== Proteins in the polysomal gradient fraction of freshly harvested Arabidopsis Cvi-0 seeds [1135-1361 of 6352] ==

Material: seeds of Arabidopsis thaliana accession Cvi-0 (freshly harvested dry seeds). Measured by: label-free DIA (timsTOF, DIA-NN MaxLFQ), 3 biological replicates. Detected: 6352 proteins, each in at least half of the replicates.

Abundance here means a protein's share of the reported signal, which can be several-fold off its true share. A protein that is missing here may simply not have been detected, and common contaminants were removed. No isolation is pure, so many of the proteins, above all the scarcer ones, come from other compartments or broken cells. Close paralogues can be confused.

1135. VCS – Enhancer of mRNA-decapping protein 4	120 ppm
1136. HSP26.5 – 26.5 kDa heat shock protein, mitochondrial	120 ppm
1137. At5g47030 – ATP synthase subunit delta', mitochondrial	120 ppm
1138. RPL6 – Large ribosomal subunit protein uL6c	120 ppm
1139. PAP13 – Probable plastid-lipid-associated protein 13, chloroplastic	120 ppm
1140. APXT – L-ascorbate peroxidase T, chloroplastic	120 ppm
1141. PHB3 – Prohibitin-3, mitochondrial	120 ppm
1142. PCNA/PCNA2 – Proliferating cellular nuclear antigen 1	120 ppm
1143. RGP3 – UDP-arabinopyranose mutase 3	120 ppm
1144. At1g64710 – Alcohol dehydrogenase-like 4	120 ppm
1145. UGT72D1 – UDP-glycosyltransferase 72D1	120 ppm
1146. NQR – ARP protein (REF)	120 ppm
1147. LKHA4 – Leucine aminopeptidase	120 ppm
1148. BTR1 – Protein BTR1	120 ppm
1149. OVA9 – Glutamine--tRNA ligase, cytoplasmic	120 ppm
1150. At1g08370 – mRNA-decapping enzyme-like protein	120 ppm
1151. RPS11C – Small ribosomal subunit protein uS17x	120 ppm
1152. CYOP – Probable cytosolic oligopeptidase A	120 ppm
1153. At5g24970 – Protein kinase superfamily protein	120 ppm
1154. GYRBM/GYRBC – DNA gyrase subunit B, mitochondrial	120 ppm
1155. E1 ALPHA – Pyruvate dehydrogenase E1 component subunit alpha-1, mitochondrial	120 ppm
1156. GRF2 – 14-3-3-like protein GF14 omega	120 ppm
1157. At5g54000 – 2-oxoglutarate (2OG) and Fe(II)-dependent oxygenase superfamily protein	120 ppm
1158. EM6 – Em-like protein GEA6	120 ppm
1159. VHA-a3 – V-type proton ATPase subunit a3	120 ppm
1160. BIG3 – Brefeldin A-inhibited guanine nucleotide-exchange protein 3	110 ppm
1161. CYSC1 – Bifunctional L-3-cyanoalanine synthase/cysteine synthase C1, mitochondrial	110 ppm
1162. CYP20-1 – Peptidyl-prolyl cis-trans isomerase CYP20-1	110 ppm
1163. UCRY – Cytochrome b-c1 complex subunit 10, mitochondrial	110 ppm
1164. RPL13D – Large ribosomal subunit protein eL13x	110 ppm
1165. GLDH – L-galactono-1,4-lactone dehydrogenase, mitochondrial	110 ppm
1166. SFR2 – Galactolipid galactosyltransferase SFR2, chloroplastic	110 ppm
1167. At1g53070 – Lectin-like protein At1g53070	110 ppm
1168. At4g29120 – Probable 3-hydroxyisobutyrate dehydrogenase-like 1, mitochondrial	110 ppm
1169. RABA5A – Ras-related protein RABA5a	110 ppm
1170. SEC8 – Exocyst complex component SEC8	110 ppm
1171. RGP5 – Probable UDP-arabinopyranose mutase 5	110 ppm
1172. GULLO2 – L-gulonolactone oxidase 2	110 ppm
1173. RPL10C – Large ribosomal subunit protein uL16x	110 ppm, seen in 2 of 3
1174. NBR1 – Protein NBR1 homolog	110 ppm
1175. CPSF160 – Cleavage and polyadenylation specificity factor subunit 1	110 ppm
1176. RFC2 – Replication factor C subunit 2	110 ppm
1177. RPL8C – Large ribosomal subunit protein uL2x	110 ppm
1178. FTSH8 – ATP-dependent zinc metalloprotease FTSH 8, chloroplastic	110 ppm
1179. CYP75B1 – Flavonoid 3'-monooxygenase	110 ppm
1180. RICE1 – Protein RISC-INTERACTING CLEARING 3'-5' EXORIBONUCLEASE 1	110 ppm
1181. At3g03330 – AT3g03330/T21P5_25	110 ppm
1182. AP1M2 – AP-1 complex subunit mu-2	110 ppm
1183. CPN60 – Chaperonin CPN60, mitochondrial	110 ppm
1184. MBF1B – Multiprotein-bridging factor 1b	110 ppm
1185. At1g23750 – F5O8.30 protein	110 ppm
1186. G6PD5 – Glucose-6-phosphate 1-dehydrogenase 5, cytoplasmic	110 ppm
1187. At3g05190 – Branched-chain-amino-acid aminotransferase-like protein 1	110 ppm
1188. PBG1 – Proteasome subunit beta type-4	110 ppm
1189. MCCA – Methylcrotonoyl-CoA carboxylase subunit alpha, mitochondrial	110 ppm
1190. CCT6A – T-complex protein 1 subunit zeta 1	110 ppm, seen in 2 of 3
1191. SBT1.8 – Subtilisin-like protease SBT1.8	110 ppm
1192. At1g67680 – Signal recognition particle subunit SRP72	110 ppm
1193. P4H4 – Probable prolyl 4-hydroxylase 4	110 ppm
1194. LAP2 – Leucine aminopeptidase 2, chloroplastic	110 ppm
1195. H2AV/At2g38810 – Histone H2A variant 1	110 ppm, seen in 2 of 3
1196. TRX4 – Thioredoxin H4	110 ppm, seen in 2 of 3
1197. SFGH – S-formylglutathione hydrolase	110 ppm
1198. FACE1 – CAAX prenyl protease 1 homolog	110 ppm
1199. PPDK – Pyruvate, phosphate dikinase 1, chloroplastic	110 ppm
1200. PEX14 – Peroxisomal membrane protein PEX14	110 ppm
1201. HSP70-2 – Heat shock 70 kDa protein 2	110 ppm
1202. CSY3 – Citrate synthase 3, peroxisomal	110 ppm
1203. PLP1 – Patatin-like protein 1	110 ppm, seen in 2 of 3
1204. RD2 – Adenine nucleotide alpha hydrolases-like superfamily protein	110 ppm
1205. MBD10 – Methyl-CpG-binding domain-containing protein 10	110 ppm
1206. P67 – Pentatricopeptide repeat-containing protein At4g16390, chloroplastic	110 ppm
1207. PYD3 – Beta-ureidopropionase	110 ppm
1208. GET3B – ATPase GET3B	110 ppm
1209. At3g13930 – Dihydrolipoyllysine-residue acetyltransferase component 2 of pyruvate dehydrogenase complex, mitochondrial	110 ppm
1210. At1g09620 – Leucine--tRNA ligase, cytoplasmic	110 ppm
1211. LTP6 – Non-specific lipid-transfer protein 6	110 ppm
1212. MJC20.20 – Dbj|BAA84809.1	110 ppm
1213. At1g19530 – DNA polymerase epsilon catalytic subunit A	110 ppm
1214. At4g11270 – Transducin/WD40 repeat-like superfamily protein	110 ppm
1215. HCAR – 7-hydroxymethyl chlorophyll a reductase, chloroplastic	110 ppm
1216. UBP6 – Ubiquitin carboxyl-terminal hydrolase 6	110 ppm
1217. At1g49740 – F14J22.5 protein	110 ppm
1218. At3g08943 – ARM repeat superfamily protein	110 ppm
1219. GLU2 – Ferredoxin-dependent glutamate synthase 2, chloroplastic	110 ppm
1220. At2g39960 – Signal peptidase complex subunit 2	110 ppm
1221. HIR4 – Hypersensitive-induced response protein 4	110 ppm
1222. MOCS2 – Molybdopterin synthase catalytic subunit	110 ppm
1223. RZ1C – Glycine-rich RNA-binding protein RZ1C	110 ppm
1224. RABA1A – Ras-related protein RABA1a	110 ppm
1225. CCT2 – T-complex protein 1 subunit beta	110 ppm
1226. SOUL-1 – SOUL heme-binding family protein	110 ppm
1227. BIG – Auxin transport protein BIG	110 ppm
1228. STR10 – Rhodanese-like domain-containing protein 10	110 ppm
1229. UGD2 – UDP-glucose 6-dehydrogenase 2	110 ppm
1230. At1g65020 – At1g65020	110 ppm
1231. TWD40-1 – Transducin/WD40 repeat-like superfamily protein	110 ppm
1232. At5g66530 – glucose-6-phosphate 1-epimerase	110 ppm
1233. PHB1 – Prohibitin-1, mitochondrial	110 ppm, seen in 2 of 3
1234. GSDA – Guanosine deaminase	110 ppm
1235. MOP10.2 – AT5g05480/MOP10_2	110 ppm
1236. At4g18465 – Probable pre-mRNA-splicing factor ATP-dependent RNA helicase DEAH9	110 ppm
1237. BPA1 – Binding partner of ACD11 1	110 ppm
1238. HIPP26 – Heavy metal-associated isoprenylated plant protein 26	110 ppm
1239. CLPP2 – ATP-dependent Clp protease proteolytic subunit 2, mitochondrial	110 ppm
1240. UXS4/UXS2 – UDP-glucuronic acid decarboxylase 4	110 ppm, seen in 2 of 3
1241. PME59 – Probable pectinesterase/pectinesterase inhibitor 59	110 ppm
1242. SEC13A – Protein transport protein SEC13 homolog A	110 ppm
1243. T22E16.90 – glucan endo-1,3-beta-D-glucosidase	110 ppm
1244. UBP14 – Ubiquitin carboxyl-terminal hydrolase 14	110 ppm
1245. DHAD – Dihydroxy-acid dehydratase, chloroplastic	110 ppm
1246. QCR7-1 – Cytochrome b-c1 complex subunit 7-1, mitochondrial	110 ppm, seen in 2 of 3
1247. ACT4 – Actin-4	110 ppm
1248. At1g30240 – Proline-, glutamic acid/leucine-rich protein	110 ppm
1249. At4g02360 – T14P8.17	110 ppm
1250. GSTF2/GSTF3 – Glutathione S-transferase F2	110 ppm
1251. LFNR2 – Ferredoxin--NADP reductase, leaf isozyme 2, chloroplastic	110 ppm
1252. ALDH12A1 – Delta-1-pyrroline-5-carboxylate dehydrogenase 12A1, mitochondrial	110 ppm
1253. TUBG1/TUBG2 – Tubulin gamma-1 chain	110 ppm
1254. NHL2 – NDR1/HIN1-like protein 2	100 ppm
1255. PAP9 – Probable plastid-lipid-associated protein 9, chloroplastic	100 ppm
1256. TUBB2/TUBB3 – Tubulin beta-2 chain	100 ppm
1257. MEE59 – AT4g37300/C7A10_60	100 ppm
1258. At2g33210 – Chaperonin CPN60-like 1, mitochondrial	100 ppm
1259. APP1 – Aminopeptidase P1	100 ppm
1260. At3g12860 – Nucleolar protein 56	100 ppm
1261. UGT89C1 – Flavonol 7-O-rhamnosyltransferase	100 ppm
1262. PFK3/PFK7 – ATP-dependent 6-phosphofructokinase 3	100 ppm
1263. RHM1 – Trifunctional UDP-glucose 4,6-dehydratase/UDP-4-keto-6-deoxy-D-glucose 3,5-epimerase/UDP-4-keto-L-rhamnose-reductase RHM1	100 ppm
1264. SCPL42 – Serine carboxypeptidase-like 42	100 ppm
1265. ARGAH1 – Arginase 1, mitochondrial	100 ppm
1266. RPL27 – Large ribosomal subunit protein bL27c	100 ppm
1267. SCPL35 – Serine carboxypeptidase-like 35	100 ppm
1268. At1g05150 – Uncharacterized TPR repeat-containing protein At1g05150	100 ppm
1269. LFNR1 – Ferredoxin--NADP reductase, leaf isozyme 1, chloroplastic	100 ppm
1270. STY17 – Serine/threonine-protein kinase STY17	100 ppm
1271. TGG1 – Myrosinase 1	100 ppm
1272. BET11 – Bet1-like SNARE 1-1	100 ppm
1273. At4g27700 – Rhodanese-like domain-containing protein 14, chloroplastic	100 ppm
1274. VHA-a2 – V-type proton ATPase subunit a2	100 ppm
1275. At4g33120 – At4g33120	100 ppm, seen in 2 of 3
1276. CYP89A2 – Cytochrome P450 89A2	100 ppm
1277. RPT1B/RPT1A – 26S proteasome regulatory subunit 7 homolog B	100 ppm, seen in 2 of 3
1278. PIP – Proline iminopeptidase	100 ppm
1279. At1g24735 – S-adenosyl-L-methionine-dependent methyltransferases superfamily protein	100 ppm
1280. At3g57890 – TBCC domain-containing protein 1	100 ppm
1281. TOC33 – Translocase of chloroplast 33, chloroplastic	100 ppm
1282. LCB1 – Long chain base biosynthesis protein 1	100 ppm
1283. METK4 – S-adenosylmethionine synthase 4	100 ppm
1284. ECP31 – Late embryogenesis abundant protein 32	100 ppm
1285. At1g29040 – 50S ribosomal protein L34	100 ppm
1286. GYRA – DNA gyrase subunit A, chloroplastic/mitochondrial	100 ppm
1287. ALAAT1 – Alanine aminotransferase 1, mitochondrial	100 ppm
1288. SPPA – Serine protease SPPA, chloroplastic	100 ppm
1289. At1g69460 – Transmembrane emp24 domain-containing protein p24delta10	100 ppm
1290. PIP1-2 – Aquaporin PIP1-2	100 ppm
1291. IMPA2 – Importin subunit alpha-2	100 ppm
1292. GDI2 – Guanosine nucleotide diphosphate dissociation inhibitor 2	100 ppm
1293. SYT5 – Synaptotagmin-5	100 ppm
1294. ABCE2 – ABC transporter E family member 2	100 ppm
1295. APT1 – Adenine phosphoribosyltransferase 1, chloroplastic	100 ppm
1296. RUB2/RUB1 – Ubiquitin-NEDD8-like protein RUB2	100 ppm
1297. At1g18070 – T10F20.8 protein	100 ppm
1298. At3g04600 – Tryptophan--tRNA ligase, cytoplasmic	100 ppm
1299. IPUT1 – Inositol phosphorylceramide glucuronosyltransferase 1	100 ppm
1300. IQD29 – Protein IQ-DOMAIN 29	100 ppm
1301. At1g48610 – Putative DNA-binding protein At1g48610	100 ppm
1302. RTNLB2 – Reticulon-like protein B2	100 ppm, seen in 2 of 3
1303. CHLP – Geranylgeranyl diphosphate reductase, chloroplastic	100 ppm
1304. XI-1 – Myosin-5	100 ppm
1305. VPS26B – Vacuolar protein sorting-associated protein 26B	100 ppm
1306. HIR2 – Hypersensitive-induced response protein 2	100 ppm
1307. MKK2 – Mitogen-activated protein kinase kinase 2	100 ppm, seen in 2 of 3
1308. At2g47640 – Small nuclear ribonucleoprotein Sm D2	100 ppm
1309. YSL6 – Probable metal-nicotianamine transporter YSL6	100 ppm
1310. FAP3 – Fatty-acid-binding protein 3, chloroplastic	100 ppm
1311. ISE4 – RuvB-like helicase	99 ppm
1312. PAT – Bifunctional aspartate aminotransferase and glutamate/aspartate-prephenate aminotransferase	99 ppm
1313. EMB2360 – Glutathione reductase, chloroplastic	99 ppm
1314. LYM2 – LysM domain-containing GPI-anchored protein 2	99 ppm
1315. PPD5 – PsbP domain-containing protein 5, chloroplastic	99 ppm
1316. PME3 – Pectinesterase/pectinesterase inhibitor 3	99 ppm
1317. PHOS32 – Universal stress protein PHOS32	99 ppm
1318. PBE1 – Proteasome subunit beta type-5-A	99 ppm
1319. RPL10AA – Large ribosomal subunit protein uL1z	99 ppm
1320. RPL15 – Large ribosomal subunit protein uL15c	99 ppm
1321. PEN6 – Seco-amyrin synthase	99 ppm
1322. FEY – Dehydrogenase/reductase SDR family member FEY	98 ppm
1323. At3g04490 – Exportin-4	98 ppm
1324. At5g06060 – Tropinone reductase homolog At5g06060	98 ppm
1325. RABF1 – Ras-related protein RABF1	98 ppm
1326. DL3675W – At4g15260	98 ppm
1327. RPS20B – Small ribosomal subunit protein uS10y	98 ppm
1328. SBT1.4 – Subtilisin-like protease SBT1.4	98 ppm
1329. MES6 – Putative methylesterase 6	98 ppm
1330. ABCF4 – ABC transporter F family member 4	98 ppm
1331. PXG5 – Probable peroxygenase 5	97 ppm
1332. CASP – Protein CASP	97 ppm
1333. CYP71B14 – Cytochrome P450 71B14	97 ppm
1334. PAP4 – Probable plastid-lipid-associated protein 4, chloroplastic	97 ppm
1335. RPS2D – Small ribosomal subunit protein uS5w	97 ppm
1336. At1g16700 – NADH dehydrogenase [ubiquinone] iron-sulfur protein 8-B, mitochondrial	97 ppm
1337. LCAT3 – Phospholipase A(1) LCAT3	97 ppm
1338. PEX11E – Peroxisomal membrane protein 11E	97 ppm
1339. ACLB-2 – ATP-citrate synthase beta chain protein 2	96 ppm
1340. SPP2 – Probable sucrose-phosphatase 2	96 ppm
1341. At1g36050 – Endoplasmic reticulum vesicle transporter protein	96 ppm
1342. At1g30630 – Coatomer subunit epsilon-1	96 ppm
1343. VPS29 – Vacuolar protein sorting-associated protein 29	96 ppm
1344. PPOX2 – Protoporphyrinogen oxidase 2, chloroplastic/mitochondrial	96 ppm
1345. SCPL29 – Serine carboxypeptidase-like 29	96 ppm
1346. ISS1 – Aromatic aminotransferase ISS1	96 ppm
1347. SPI-1 – At1g71950	96 ppm
1348. At3g15090 – AT3g15090/K15M2_24	96 ppm
1349. At4g28440 – Uncharacterized protein At4g28440	95 ppm
1350. psbD – Photosystem II D2 protein	95 ppm
1351. ADF2 – Actin-depolymerizing factor 2	95 ppm, seen in 2 of 3
1352. At5g66090 – Cell wall integrity/stress response component	95 ppm
1353. At4g13780 – Methionine--tRNA ligase, cytoplasmic	95 ppm
1354. VHA-a1 – V-type proton ATPase subunit a1	95 ppm
1355. TIF3C1 – Eukaryotic translation initiation factor 3 subunit C	95 ppm
1356. PRS2 – Ribose-phosphate pyrophosphokinase 2, chloroplastic	95 ppm
1357. CRL1 – NAD(P)-binding Rossmann-fold superfamily protein	95 ppm
1358. ROG2 – Trafficking protein particle complex subunit-like protein	95 ppm
1359. At4g39420 – Spatacsin carboxy-terminus protein	95 ppm
1360. UXS3 – UDP-glucuronic acid decarboxylase 3	94 ppm
1361. CXE12 – Probable carboxylesterase 12	94 ppm